## Protein SEY1 homolog (SEY1), Plasmodium falciparum

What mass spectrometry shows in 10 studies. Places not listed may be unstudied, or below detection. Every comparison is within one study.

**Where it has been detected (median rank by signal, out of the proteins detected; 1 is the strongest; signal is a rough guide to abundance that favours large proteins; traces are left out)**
cultured cells  no. 380 of 3500 (3 studies, 240 to 580)
gametocytes  no. 580 of 3300 (2 studies, 300 to 870)
stage V gametocytes  no. 650 of 2300 (1 study)
asexual blood stage (Plasmodium falciparum with Homo sapiens)  no. 1100 of 5900 (1 study)
ookinetes  no. 580 of 1400 (1 study)

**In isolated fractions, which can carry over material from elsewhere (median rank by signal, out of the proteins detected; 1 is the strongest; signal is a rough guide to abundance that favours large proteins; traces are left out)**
gametocytes, 35-45% sucrose fraction  no. 440 of 1700 (1 study)

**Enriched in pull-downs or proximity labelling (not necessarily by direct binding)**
rapalog-induced miniTurbo recruitment to PfVAP vs no rapalog [streptavidin pull-downs from Plasmodium falciparum 3D7 blood-stage parasites expressing 2xFKBP-PfVAP and FRB-miniTurbo]: 6.4x (n=3)
probe 1591 pull-down vs DMSO control [probe pull-downs from saponin-freed Plasmodium falciparum 3D7 blood-stage parasites]: quantified only in probe 1591 (n=3)